**CCDC47 (Coiled-coil domain containing 47), Chlorocebus sabaeus [A0A0D9QV66]**

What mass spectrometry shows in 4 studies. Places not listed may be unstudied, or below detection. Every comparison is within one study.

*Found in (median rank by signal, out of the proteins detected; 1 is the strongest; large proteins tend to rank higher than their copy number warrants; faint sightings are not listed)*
- COS-7 cells	#1600 of 7900 (1 study)
- Vero E6 cells (Chlorocebus sabaeus with Severe acute respiratory syndrome coronavirus 2)	#1300 of 4400 (3 studies, 1200 to 1500)
- Vero E6 cells	#1900 of 5100 (2 studies, 1600 to 2200)